## RGD1306556 KIAA1671 homolog in Rattus norvegicus [A0A0G2JZ88]

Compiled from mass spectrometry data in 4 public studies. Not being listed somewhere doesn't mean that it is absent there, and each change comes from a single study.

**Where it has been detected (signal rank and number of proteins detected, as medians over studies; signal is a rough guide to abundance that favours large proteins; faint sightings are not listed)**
  frontal cortex: #2000 of 4800 (1 study)
  neurointermediate lobe of pituitary: #4100 of 7400 (2 studies, 3300 to 4800)
  heart: #4600 of 6700 (1 study)